Plasmodium falciparum PF3D7_0217600 (Uncharacterized protein)

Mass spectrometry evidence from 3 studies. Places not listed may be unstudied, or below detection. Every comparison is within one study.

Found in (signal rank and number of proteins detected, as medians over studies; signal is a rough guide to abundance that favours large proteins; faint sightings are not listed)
gametocytes — no. 2700 of 4300 (1 study)
cultured cells — no. 2600 of 3800 (2 studies, 2300 to 2800)

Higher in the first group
DPL deletion vs wild type, day 6 — Plasmodium falciparum IGP2 gametocytes in cultured human red blood cells — 1.5x (n=4)

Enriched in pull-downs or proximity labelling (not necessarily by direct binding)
rapalog-induced miniTurbo recruitment to PfVAP vs no rapalog — streptavidin pull-downs from Plasmodium falciparum 3D7 blood-stage parasites expressing 2xFKBP-PfVAP and FRB-miniTurbo — 2.8x (n=3)